**Bos taurus PTN – Pleiotrophin**

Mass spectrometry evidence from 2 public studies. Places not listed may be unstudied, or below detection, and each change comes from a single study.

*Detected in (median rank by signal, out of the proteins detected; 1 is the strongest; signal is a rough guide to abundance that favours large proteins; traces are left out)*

- sperm  rank 720 of 1400 (1 study)

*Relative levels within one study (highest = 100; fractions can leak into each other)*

- ovarian medulla decellularized extracellular matrix 100

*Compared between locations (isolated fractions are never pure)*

- ovarian cortex vs ovarian medulla [Bos taurus decellularized extracellular matrix]: 1.9-fold lower (n=10)